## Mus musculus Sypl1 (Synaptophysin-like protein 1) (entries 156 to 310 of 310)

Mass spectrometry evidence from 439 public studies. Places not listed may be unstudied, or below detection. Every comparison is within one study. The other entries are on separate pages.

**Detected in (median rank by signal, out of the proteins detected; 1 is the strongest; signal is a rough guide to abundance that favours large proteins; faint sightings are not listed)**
preMegE bone marrow progenitors | #2100 of 4200 (1 study)
astrocytes | #2500 of 6200 (1 study)
primary myoblasts | #2100 of 4100 (1 study)
hypothalamus | #2700 of 6300 (5 studies, 2100 to 3500)
cardiomyocytes | #2600 of 5800 (2 studies, 1100 to 4100)
pancreatic islets | #2600 of 5900 (5 studies, 1600 to 3500)
blood progenitor cells | #3100 of 8300 (1 study)
preCFU-E bone marrow progenitors | #2300 of 4400 (1 study)
AML12 cells | #2600 of 5800 (2 studies, 2500 to 2800)
bone marrow inflammatory monocytes | #2900 of 6700 (1 study)
cortical thymic epithelial cells | #1900 of 2900 (1 study)
hippocampus | #2500 of 5000 (12 studies, middle half 2200 to 2700)
gastruloids | #2400 of 4400 (1 study)
heart infarct border zone | #2000 of 2900 (1 study)
immortalized bone marrow-derived macrophages | #2900 of 6300 (1 study)
CD4+ T cells | #3100 of 7100 (3 studies, 2800 to 4800)
sublingual gland | #2300 of 3900 (1 study)
fibroblasts | #3300 of 7900 (1 study)
NIH-3T3 cells | #2800 of 5700 (5 studies, 1800 to 3800)
RAW264.7 cells | #2700 of 5300 (3 studies, 2100 to 2800)
lens | #2100 of 3000 (2 studies, 2000 to 2200)
calvaria | #2600 of 4600 (1 study)
pluripotent stem cells | #3200 of 7000 (1 study)
cerebral cortex | #3000 of 5900 (8 studies, middle half 2400 to 3900)
bone marrow monocytes | #2500 of 4100 (1 study)
cortico-hippocampal neurons | #2500 of 4000 (1 study)
brain | #3200 of 6600 (17 studies, middle half 1800 to 3800)
cortex | #3300 of 6700 (1 study)
reprogrammed hepatocytes | #2500 of 3800 (1 study)
embryonic stem cells | #3300 of 6800 (5 studies, 2200 to 4800)
diaphragm | #3200 of 6100 (1 study)
alveolar type 2 cells | #2600 of 3700 (1 study)
LLC cells | #3100 of 5500 (1 study)
forearm bone | #3400 of 6400 (1 study)
B16 cells | #3200 of 5600 (1 study)
N9 microglia | #3400 of 6300 (1 study)
spinal cord stem cell cultures | #3100 of 4900 (1 study)
spermatocytes | #3700 of 7000 (1 study)
heart left ventricle | #3200 of 5000 (1 study)
colon epithelial cells | #3100 of 4700 (5 studies, 960 to 5100)
pelvis | #3500 of 6100 (1 study)
femur | #3600 of 6200 (1 study)
head | #3500 of 5800 (1 study)
anterior presomitic mesoderm | #4100 of 7800 (1 study)
immortalized macrophages | #3300 of 4900 (1 study)
cortical astrocytes | #3800 of 6500 (1 study)
retina | #4000 of 7300 (1 study)
γδT17 cells | #3700 of 6100 (1 study)
MEF cells | #3400 of 5100 (1 study)
CD8 T cells | #4100 of 7400 (4 studies, 1200 to 5300)
cytotoxic T cells | #3900 of 6700 (4 studies, 3700 to 4400)
forebrain | #4200 of 7600 (1 study)
spermatogonia | #4200 of 7300 (1 study)
somites | #4400 of 7800 (1 study)
prefrontal cortex | #4100 of 6400 (1 study)
T cells | #4100 of 6100 (3 studies, 1500 to 4500)
lymph node T cells | #4400 of 7000 (1 study)
hippocampal graft (Homo sapiens with Mus musculus) | #4700 of 7600 (1 study)
B16-F10 cells | #4700 of 7400 (1 study)
posterior presomitic mesoderm | #4900 of 7800 (1 study)
lung fibroblasts | #4800 of 7100 (1 study)
embryo head | #5000 of 7400 (1 study)

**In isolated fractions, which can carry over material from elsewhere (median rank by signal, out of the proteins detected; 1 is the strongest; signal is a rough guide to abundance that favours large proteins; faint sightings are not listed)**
testis, extracellular vesicles | #6 of 500 (1 study)
M1 myeloid leukemia cells, cell surface | #55 of 800 (1 study)
embryonic fibroblasts, cell surface | #57 of 570 (1 study)
lung, extracellular vesicles | #160 of 2600 (1 study)
gonadal white adipocytes, culture medium | #430 of 6900 (1 study)
small intestinal epithelial cells, membranes | #440 of 6400 (1 study)
brain, myelin | #190 of 1100 (2 studies, 150 to 230)
brain microvessels, microvascular fragments | #600 of 9100 (1 study)
adipocytes, extracellular vesicles | #280 of 1800 (1 study)
brain, extracellular vesicles | #410 of 3700 (1 study)
induced regulatory T cells, cell surface | #340 of 2400 (1 study)
E0771 LM2 cells, plasma membrane | #420 of 3300 (1 study)
brain and spinal cord, myelin | #500 of 4400 (1 study)
bone marrow-derived macrophages, phagosomes | #410 of 2100 (1 study)
bone marrow, membranes | #950 of 8500 (1 study)
C2C12 cells, cytoplasm | #970 of 6900 (1 study)
tail tendon, soluble fraction | #620 of 2600 (1 study)
mesothelial cells, membranes | #990 of 6000 (1 study)
striatum, synaptosomes | #1200 of 7800 (1 study)
T-cell blasts, exosomes | #790 of 3100 (1 study)
brown adipose tissue, mitochondria | #1200 of 4300 (1 study)
C2C12 cells, nucleus | #1500 of 5800 (1 study)
liver, cytoplasm | #2000 of 6600 (1 study)

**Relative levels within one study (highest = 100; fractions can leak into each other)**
glomerular endothelial cells 100, podocytes 52, mesangial cells 33
kidney 100, brain 51, liver 33
lung 100, kidney 18, spleen 9
late 2-cell embryo 100, 4-cell embryo 92, 8-cell embryo 90, MII oocytes 86, down to blastocyst 42
tendon 100, muscle-tendon junction 56, skeletal muscle 38
microglia 100, cultured microglia 52, BV-2 cells 35
kidney 100, liver 34, brain 32
dorsal spinal cord 100, paw skin 44, dorsal root ganglion 40, sciatic nerve 23
fractions of 4T1 cells: motile vesicles 100, 2800 g pellet 74, large extracellular vesicles 36, blebbisomes 21, down to small extracellular vesicles 12

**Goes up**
Eif4a1 knockout vs wild type [splenic B cells from Cd23-cre mice activated for 24 h on CD40L-expressing feeder cells with IL-4]: 1.5x (n=3)
LPS + IL-4 stimulation vs naive [primary B cells from mouse lymph nodes, activated in culture]: 2.4x (n=3)
MYCi361 vs untreated, both activated [primary B cells from mouse lymph nodes]: 1.5x (n=3)
LPS and IL-4 (24 h) vs naive [CD19+ B cells sorted from lymph nodes of adult C57BL/6 mice]: 2.3x (n=3)
anti-CD40 + IL-4 (40 h) vs naive [B cells purified from lymph nodes of adult C57BL/6 mice]: 1.7x (n=3)
leukemia with heterozygous mutant IL7R vs control pro/pre-B cells [sorted CD45-intermediate B220-intermediate IgM-negative pro- and pre-B cell precursors from bone marrow of mice]: 1.5x (n=3)
4 weeks vs 1 week of age [brain of C57BL/6J mice]: 2.9x (n=9)
repetitive mild closed head injury with vehicle vs naive uninjured [brain of adult male C57BL/6 mice]: 2.7x (n=4)
Dot1l knockout vs wild type [mouse CD8 T cells activated and expanded in culture for 8 days]: 1.6x (n=4)
CYLD-deficient vs wild-type, day 3 of reprogramming [mouse embryonic fibroblasts and early iPSC colonies during reprogramming with Yamanaka factors]: 1.8x (n=3)
cycloheximide (9 h) vs untreated (9 h) [cultured early preimplantation embryos of mice]: 4.6x (n=2)
MG132 (9 h) vs untreated (9 h) [cultured early preimplantation embryos of mice]: 3x (n=2)
Clpp knockout vs control, both with non-targeting siRNA [immortalized mouse embryonic fibroblasts]: quantified only in CLPP KO (n=3)
day 4 neutrophils vs day 0 progenitors, control cells [neutrophils differentiated from mouse Hoxb8 cells for 4 days vs mouse Hoxb8 cell-derived progenitors, before differentiation]: 2.5x (n=3)
high-fat diet-induced obesity vs chow-fed control [inguinal white adipose tissue of adult male C57BL/6J mice]: 2.1x (n=5)
4 weeks vs 1 week of age [kidney of C57BL/6J mice]: 1.7x (n=10)
postnatal day 5 vs day 2 [oocytes isolated from mouse ovaries]: 1.7x (n=6)
postnatal day 15 vs day 10 [oocytes isolated from mouse ovaries]: 2.1x (n=6)
24 h 2D culture of primary hepatocytes vs whole liver [primary hepatocytes isolated from liver of adult male C57BL/6NTac mice and 2D-cultured vs liver of adult male C57BL/6NTac mice]: quantified only in Cultured 24 h (n=8)
ERK inhibitor (24 h) vs DMSO [primary myoblasts isolated from mouse gastrocnemius muscle and expanded in culture]: 2.1x (n=3)
IFN-γ activation vs resting [phagosomes isolated from RAW264.7 mouse macrophages]: 2x (n=3)
zygotene vs leptotene spermatocytes [sorted male germ cells from mouse testis]: 1.7x (n=3)

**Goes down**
obese vs lean mice, ultracentrifugation-isolated AdEVs [adipocyte-derived extracellular vesicles from epididymal white adipose tissue of male C57BL/6J mice, isolated by ultracentrifugation]: 1.5x (n=4)
obese vs lean mice, SEC-isolated AdEVs [adipocyte-derived extracellular vesicles from epididymal white adipose tissue of male C57BL/6J mice, isolated by size-exclusion chromatography]: 1.8x (n=4)
anti-IgM (40 h) vs naive [B cells purified from lymph nodes of adult C57BL/6 mice]: 2x (n=3)
anti-IgM + anti-CD40 (40 h) vs naive [B cells purified from lymph nodes of adult C57BL/6 mice]: 2.6x (n=3)
anti-IgM + anti-CD40 + IL-4 (40 h) vs naive [B cells purified from lymph nodes of adult C57BL/6 mice]: 1.8x (n=3)
blastocyst vs full-grown oocyte [blastocysts from C57BL/6J female x PWK/PhJ male mice, cultured in vitro from 8-cell embryos vs full-grown oocytes of C57BL/6J female mice]: 2x (n=2)
Emc3 knockout vs floxed control [brown adipose tissue of mice]: 2x (n=3)
Lonp1 siRNA knockdown vs non-targeting siRNA, both in Clpp knockout cells [immortalized mouse embryonic fibroblasts]: quantified only in CLPP KO (n=3)
medium from Atg7 knockout adipocytes vs medium from wild type adipocytes, both on high-fat diet [medium conditioned for 24 h by gonadal white adipose tissue adipocytes from high-fat-diet-fed mice]: 3x (n=4)
unilateral ureteral obstruction vs sham operation [kidney of adult mice]: 1.8x (n=5)
late 1-cell embryos vs MII oocytes [late 1-cell embryos of B6D2F1 mice vs metaphase II oocytes of B6D2F1 mice]: 1.8x (n=2)
postnatal day 30 vs postnatal day 1, wild type [whole lenses of postnatal day 30 C57BL/6J mice vs whole lenses of postnatal day 1 C57BL/6J mice]: 1.7x (n=3)
CDAHFD vs regular chow [liver of mice]: 1.5x (n=6)
bleomycin (21 days) vs PBS, in wild type [lung of adult C57BL/6J mice]: 1.3x (n=3)
smooth muscle-specific LRP1 knockout vs wild type [superior mesenteric artery of 14-week-old mice]: 2.5x (n=4)
human aromatase overexpression (AROM+) vs wild type [testis of 11-month-old male mice]: 1.6x (n=3)
NHWD870 (4 mg/kg, 3 weeks) vs untreated [testis of six-week-old male C57 mice]: 1.3x (n=3)

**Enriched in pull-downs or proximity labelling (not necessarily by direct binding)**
astrocyte TurboID endfoot pull-down vs tdTomato control pull-down, both PBS-injected [streptavidin pull-downs of biotinylated proteins from isolated cortical blood vessels of adult mice with astrocyte-specific AAV expression]: quantified only in TurboID PBS (n=3)

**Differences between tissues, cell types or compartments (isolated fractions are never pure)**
MoVes vs small EVs [extracellular vesicles from mouse 4T1 breast cancer cells]: 9x higher (n=3)
MoVes vs large EVs [extracellular vesicles from mouse 4T1 breast cancer cells]: 2.4x higher (n=3)
brain capillary fraction vs whole brain lysate [Mus musculus]: 16x higher (n=4)
dorsal spinal cord vs dorsal root ganglia [Mus musculus]: 2.5x higher (n=6)
BFP-positive vs reporter-negative cells [FACS-sorted cells from mouse embryonic stem cell-derived gastruloids]: 2.1x lower (n=3)
kidney vs brain [Mus musculus]: 1.9x higher (n=2)
kidney vs brain [Mus musculus]: 3x higher (n=2)
Lgr5-high cells vs Lgr5-low cells [Mus musculus]: 5.8x higher (n=12)
liver vs brain [Mus musculus]: 1.6x lower (n=2)
lung vs kidney [Mus musculus]: 4.8x higher (n=3)
lung vs liver [Mus musculus membranes]: 25x higher (n=3)
mesangial cells vs endothelial cells [Mus musculus]: 3x lower (n=5)
sorted mast cells vs total peritoneal exudate cells [Mus musculus]: 3.1x higher (n=6)
podocytes vs endothelial cells [Mus musculus]: 2x lower (n=5)
TIS vs parental cell lysate [Mus musculus T-cell blasts]: 7.7x higher (n=3)
exosomes vs parental cell lysate [Mus musculus T-cell blasts]: 51x higher (n=3)
TIS vs parental cell lysate [Mus musculus T-cell blasts]: 28x higher (n=3)
exosomes vs parental cell lysate [Mus musculus T-cell blasts]: 5.8x higher (n=3)
tendon vs central muscle [soleus muscle of mice, dissected into parts]: 2.6x higher (n=4)
tendon vs muscle-tendon junction [soleus muscle of mice, dissected into parts]: 1.7x higher (n=4)
thymus vs spleen [Mus musculus]: quantified only in spleen (n=3)